**NP_001026759.1 (6-phosphogluconolactonase) in Gallus gallus**

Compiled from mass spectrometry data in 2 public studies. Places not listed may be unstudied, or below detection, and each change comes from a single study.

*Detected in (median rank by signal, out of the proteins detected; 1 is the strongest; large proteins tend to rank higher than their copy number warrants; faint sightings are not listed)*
* upper beak epithelium | no. 270 of 1500 (1 study)
* egg tooth | no. 380 of 1400 (1 study)
* DF-1 cells (Gallus gallus with Infectious bursal disease virus) | no. 630 of 2900 (1 study)
* DF-1 cells | no. 710 of 2800 (1 study)